CELA3A – Chymotrypsin-like elastase family member 3A, Homo sapiens

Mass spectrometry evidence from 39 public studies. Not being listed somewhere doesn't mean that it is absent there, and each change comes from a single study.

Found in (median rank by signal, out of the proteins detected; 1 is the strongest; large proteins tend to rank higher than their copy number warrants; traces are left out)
- municipal wastewater influent (microbial community with Homo sapiens)	rank 1 of 9000 (1 study)
- stool microbiome (microbial community with Homo sapiens)	rank 1 of 720 (1 study)
- stool	rank 1 of 370 (1 study)
- feces (microbial community with Homo sapiens)	rank 1 of 260 (5 studies, 1 to 2)
- gut microbiome (microbial community with Homo sapiens)	rank 3 of 790 (1 study)
- feces	rank 3 of 610 (1 study)
- exocrine pancreas	rank 30 of 5800 (2 studies, 27 to 32)
- pancreas	rank 30 of 2600 (7 studies, 6 to 210)
- exocrine pancreas parenchyma	rank 52 of 2500 (1 study)
- pancreatic islets	rank 140 of 4700 (3 studies, 140 to 210)
- pancreatic tumor	rank 720 of 8200 (2 studies, 150 to 1300)
- pancreatic stroma	rank 800 of 2000 (1 study)
- ascending colon	rank 880 of 2300 (1 study)
- amniotic fluid	rank 850 of 1700 (2 studies, 550 to 1100)
- colon	rank 1700 of 4800 (3 studies, 630 to 3400)
- colon mucosa	rank 2200 of 4000 (2 studies, 1900 to 2400)
- colorectal tumor	rank 3300 of 8000 (2 studies, 1200 to 5400)

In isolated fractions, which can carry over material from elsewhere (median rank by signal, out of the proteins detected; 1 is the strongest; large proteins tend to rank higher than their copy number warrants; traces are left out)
- feces, insoluble pellet (microbial community with Homo sapiens)	rank 2 of 67 (1 study)
- wastewater, soluble fraction (Homo sapiens with Sus scrofa with Gallus gallus with Bos taurus with Rattus norvegicus with Mus musculus)	rank 31 of 620 (1 study)
- amniotic fluid, extracellular vesicles	rank 420 of 3400 (3 studies, 230 to 550)

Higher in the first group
- postoperative leakage vs no leakage, day 1 after surgery, in postoperative abdominal drain fluid from patients after pancreatic surgery: 6.7-fold (n=14)

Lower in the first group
- term vs second trimester gestation, in extracellular vesicles isolated from human amniotic fluid: 21-fold (n=6)
- colorectal adenocarcinoma vs matched benign colonic mucosa, in colorectal adenocarcinoma tissue of colorectal cancer patients vs colonic mucosa of colorectal cancer patients: 3-fold (n=15)
- neoplastic parenchyma vs histologically healthy acinar parenchyma, in microdissected parenchymal regions of pancreas from pancreatic ductal adenocarcinoma patients: 44-fold (n=5)
- acinar cell carcinoma vs normal, in formalin-fixed paraffin-embedded pancreas tissue from people: 8.7-fold (n=9)
- pancreatoblastoma vs normal, in formalin-fixed paraffin-embedded pancreas tissue from people: 240-fold (n=9)
- pancreatic ductal adenocarcinoma vs normal, in formalin-fixed paraffin-embedded pancreas tissue from people: 230-fold (n=9)

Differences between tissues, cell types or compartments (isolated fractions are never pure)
- ductal organoids vs exocrine tissue, in Homo sapiens: quantified only in Exocrine tissue (n=2)
- islets vs exocrine tissue, non-pregnant, in Homo sapiens: 6.8-fold lower (n=6)